**Armadillo repeat-containing protein 6 isoform X1 (armc6.L), Xenopus laevis**

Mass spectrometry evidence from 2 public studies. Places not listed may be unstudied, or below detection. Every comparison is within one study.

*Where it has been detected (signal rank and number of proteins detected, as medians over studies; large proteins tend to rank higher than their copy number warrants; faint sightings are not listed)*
• oocytes: #1500 of 5100 (1 study)

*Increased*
• Xenopus laevis A6-MCI kidney epithelial cells (inducible Multicilin); dexamethasone (48 h) vs not induced: 1.8x (n=3)
• Xenopus laevis A6-MCI kidney epithelial cells (inducible Multicilin); dexamethasone (72 h) vs not induced: 1.7x (n=3)